Glycine max LOC100810915 DUF1682 family protein

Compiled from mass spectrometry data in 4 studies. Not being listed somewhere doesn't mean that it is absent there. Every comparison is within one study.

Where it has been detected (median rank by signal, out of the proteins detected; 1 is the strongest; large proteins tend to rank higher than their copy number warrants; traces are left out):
- leaf  rank 1700 of 7200 (1 study)
- root  rank 1700 of 5500 (1 study)
- radicle  rank 1700 of 3100 (1 study)
- alternative protein food  rank 2800 of 4300 (1 study)